Surf2 – Surfeit locus protein 2, Mus musculus

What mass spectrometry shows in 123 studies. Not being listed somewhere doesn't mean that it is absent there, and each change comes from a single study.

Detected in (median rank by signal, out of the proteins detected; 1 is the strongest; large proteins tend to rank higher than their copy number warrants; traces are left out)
- E0771 cells; no. 1500 of 6000 (1 study)
- CD8+ T cells; no. 2200 of 6700 (9 studies, middle half 2000 to 2600)
- small cell lung cancer cells; no. 2500 of 5700 (1 study)
- activated CD4+ T cells; no. 2300 of 4600 (2 studies, 2100 to 2400)
- glomerulus; no. 2700 of 6300 (1 study)
- Neuro-2a cells; no. 2900 of 7200 (2 studies, 1700 to 4100)
- naive CD8+ T cells; no. 2400 of 4700 (2 studies, 1600 to 3200)
- preCFU-E bone marrow progenitors; no. 2300 of 4400 (1 study)
- naive CD4+ T cells; no. 2400 of 4500 (1 study)
- neural stem cells; no. 2900 of 6000 (2 studies, 2000 to 3700)
- IMG microglial cells; no. 3300 of 7700 (2 studies)
- neuroblastoma tumor; no. 3400 of 8200 (2 studies, 3100 to 3800)
- retinal progenitor cells; no. 2600 of 4700 (1 study)
- preMegE bone marrow progenitors; no. 2500 of 4200 (1 study)
- muscle stem cells; no. 3000 of 5900 (2 studies, 2000 to 4000)
- peritoneal mast cells; no. 2700 of 4700 (1 study)
- bone marrow inflammatory monocytes; no. 3300 of 6700 (1 study)
- embryonic fibroblasts; no. 3300 of 6400 (9 studies, middle half 2400 to 4100)
- spinal cord stem cell cultures; no. 3600 of 7700 (1 study)
- blood progenitor cells; no. 3800 of 8300 (1 study)
- BV-2 cells; no. 3300 of 6200 (3 studies, 2000 to 3800)
- embryonic stem cells; no. 3000 of 5100 (18 studies, middle half 2800 to 3500)
- pluripotent stem cells; no. 3600 of 7000 (1 study)
- Th17 cells; no. 3300 of 6000 (1 study)
- immortalized bone marrow-derived macrophages; no. 3200 of 5700 (2 studies, 2700 to 3800)
- CD4+ T cells; no. 3700 of 7100 (5 studies, 3300 to 4900)
- embryo; no. 3300 of 5700 (1 study)
- pancreatic cancer cells; no. 3700 of 7100 (1 study)
- natural killer cells; no. 3000 of 4600 (2 studies, 3000 to 3100)
- embryo head; no. 3900 of 7400 (1 study)
- lymph node T cells; no. 3800 of 7000 (1 study)
- B16-F10 cells; no. 3900 of 7400 (1 study)
- ML-1 cells; no. 3800 of 7000 (1 study)
- cytotoxic T cells; no. 3700 of 6700 (4 studies, 2700 to 3900)
- activated splenocytes; no. 3300 of 5000 (1 study)
- C2C12 cells; no. 3600 of 6100 (2 studies, 3400 to 3900)
- gastruloids; no. 3500 of 5500 (1 study)
- CGR8 cells; no. 3700 of 6000 (1 study)
- MH22a cells; no. 3900 of 6300 (1 study)
- NIH-3T3 cells; no. 4000 of 6800 (3 studies, 3900 to 4100)
- pancreatic cancer organoids; no. 3500 of 5100 (1 study)
- primary neurons; no. 4700 of 9200 (1 study)
- γδT17 cells; no. 3900 of 6100 (1 study)
- retina; no. 3900 of 6100 (2 studies, 2900 to 4900)
- head; no. 3900 of 5800 (1 study)
- embryonic cerebral cortex; no. 4000 of 6200 (2 studies, 3600 to 4400)
- anterior presomitic mesoderm; no. 4400 of 7500 (1 study)
- somites; no. 4500 of 7500 (1 study)
- microglia; no. 4700 of 8300 (2 studies, 2900 to 6600)
- kidney glomerulus; no. 4900 of 8800 (1 study)
- T cells; no. 4600 of 7400 (1 study)
- MutuDC cells; no. 4400 of 6400 (1 study)
- Th2 cells; no. 4700 of 7200 (2 studies, 4500 to 4900)
- posterior presomitic mesoderm; no. 4800 of 7400 (1 study)
- spleen; no. 5500 of 8600 (3 studies, 2700 to 5600)
- glomeruli; no. 6000 of 9700 (1 study)
- fibroblasts; no. 5500 of 7900 (1 study)

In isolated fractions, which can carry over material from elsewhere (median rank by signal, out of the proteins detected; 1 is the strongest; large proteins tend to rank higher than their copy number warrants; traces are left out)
- embryonic stem cells, chromatin; no. 2200 of 7900 (1 study)
- hippocampus, cytosol; no. 2200 of 7800 (1 study)
- cerebral cortex, cytosol; no. 2400 of 8200 (1 study)

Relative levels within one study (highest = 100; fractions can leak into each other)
- microglia 100, BV-2 cells 84, cultured microglia 9
- fractions of neural stem cells: cytosol 100, whole 54, nucleus 10

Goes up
- LPS + IL-4 stimulation vs naive — primary B cells from mouse lymph nodes, activated in culture — 3.3-fold (n=3)
- LPS and IL-4 (24 h) vs naive — CD19+ B cells sorted from lymph nodes of adult C57BL/6 mice — 1.7-fold (n=3)
- anti-CD40 + IL-4 (40 h) vs naive — B cells purified from lymph nodes of adult C57BL/6 mice — 1.8-fold (n=3)
- anti-IgM (40 h) vs naive — B cells purified from lymph nodes of adult C57BL/6 mice — 1.5-fold (n=3)
- anti-IgM + anti-CD40 (40 h) vs naive — B cells purified from lymph nodes of adult C57BL/6 mice — 2.2-fold (n=3)
- anti-IgM + anti-CD40 + IL-4 (40 h) vs naive — B cells purified from lymph nodes of adult C57BL/6 mice — 1.6-fold (n=3)
- CD3/CD28 activation for 24 h vs non-stimulated, empty vector — primary CD4+ T cells from mice transduced with an empty vector — 1.7-fold (n=4)
- CD3/CD28 activation for 48 h vs non-stimulated, empty vector — primary CD4+ T cells from mice transduced with an empty vector — 1.8-fold (n=4)
- Ant2 knockout vs wild type — CD8 T cells from spleen of mice — quantified only in Ant2 knockout (n=5)
- day 3 vs day 0 of reprogramming, wild-type — mouse embryonic fibroblasts and early iPSC colonies during reprogramming with Yamanaka factors — 1.8-fold (n=3)
- day 3 vs day 0 of reprogramming, CYLD-deficient — mouse embryonic fibroblasts and early iPSC colonies during reprogramming with Yamanaka factors — 1.6-fold (n=3)
- 48 h of epiblast-like cell induction vs untreated — mouse embryonic stem cells (E14TG2a) differentiated towards epiblast-like cells — 1.5-fold (n=4)
- epiblast-like cells (48 h differentiation) vs naive embryonic stem cells, both wild type — epiblast-like cells differentiated for 48 h from mouse J1 embryonic stem cells vs naive mouse J1 embryonic stem cells cultured in 2i/LIF — 1.5-fold (n=3)
- morula vs 8-cell embryo — mouse oocytes and preimplantation embryos — 5.2-fold (n=3)
- 24 h activation with anti-CD3/CD28 vs resting, young mice — naive CD4+ T cells purified from spleens of mice — 2.2-fold (n=3)
- imiquimod with vehicle gel vs vehicle gel only — back skin of adult mice — 1.9-fold (n=6)

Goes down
- Myc knockout vs control — splenic follicular B cells from mice, sorted and activated in culture with anti-IgM and IL-4 for 24 h — 1.8-fold (n=3)
- rapamycin vs no rapamycin, both with anti-IgM + anti-CD40 + IL-4 — primary B cells from mouse lymph nodes, activated in culture — 1.8-fold (n=3)
- adenine-induced chronic kidney disease vs control diet, both vehicle-treated — tibial bone marrow of adult male C57BL/6JCrl mice — 1.5-fold (n=5)
- PD184352 (2 uM) vs no inhibitor, both GP33-stimulated for 24 h — CD8 T cells sorted from lymph nodes of P14 TCR-transgenic mice after in vitro peptide stimulation — 1.6-fold (n=3)
- CYLD-deficient vs wild-type, day 3 of reprogramming — mouse embryonic fibroblasts and early iPSC colonies during reprogramming with Yamanaka factors — 1.8-fold (n=3)
- CYLD-deficient vs wild-type, day 4 of reprogramming — mouse embryonic fibroblasts and early iPSC colonies during reprogramming with Yamanaka factors — 1.9-fold (n=3)
- 2iL to serum/LIF for 1 day vs 2iL — mouse E14Tg2a embryonic stem cells — 1.5-fold (n=3)
- 2i + LIF medium vs serum + LIF medium — chromatin purified by SPACE from 46C mouse embryonic stem cells — 2.2-fold (n=2)
- 2i + LIF medium vs serum + LIF medium — 46C mouse embryonic stem cells — 1.8-fold (n=2)
- 32 °C vs 37 °C, both in 350 mOsm/l medium — quiescent primary lung fibroblasts from mice, grown to confluence in culture — 1.5-fold (n=2)
- 24 h 2D culture of primary hepatocytes vs whole liver — primary hepatocytes isolated from liver of adult male C57BL/6NTac mice and 2D-cultured vs liver of adult male C57BL/6NTac mice — quantified only in Liver (n=8)
- early diplotene vs late pachytene spermatocytes — sorted male germ cells from mouse testis — 1.9-fold (n=3)
- hypoxia vs normoxia, wild type — murine T cells — 1.5-fold (n=4)

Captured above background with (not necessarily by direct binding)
- HA-IKZF1 wild-type pull-down vs control cells pull-down — anti-HA pull-downs from mouse B3 pre-B cells — quantified only in IKZF1 wild type (n=3)
- TET1 pull-down from wild-type cells vs Tet1 knockout cells — anti-TET1 ChIP-MS pull-downs from mouse embryonic stem cells grown in serum plus LIF — quantified only in wild type (n=3)
- wild-type Cplx4 peptide pull-down vs SNARE-binding-deficient mutant Cplx4 peptide pull-down — Cplx4 peptide affinity purifications from detergent extracts of adult mouse retina — 2.8-fold (n=6, technical repeats)

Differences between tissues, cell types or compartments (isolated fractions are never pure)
- nucleus vs whole cell input — mouse neural stem cells — 5.5-fold lower (n=4)
- nucleus vs cytosol — mouse neural stem cells — 10-fold lower (n=4)
- pDC vs cDC2 — Mus musculus — 2-fold lower (n=4)

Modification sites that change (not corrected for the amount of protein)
- S93 phosphorylation (P09926): 32 °C vs 37 °C, both in 350 mOsm/l medium — quiescent primary lung fibroblasts from mice, grown to confluence in culture — 2.3-fold lower (n=2)
- T190 phosphorylation (P09926): HBSS starvation (1 h) vs fed DMEM, in ULK1-re-expressing cells — ULK1/ULK2 double knockout mouse embryonic fibroblasts — 1.5-fold higher (n=5)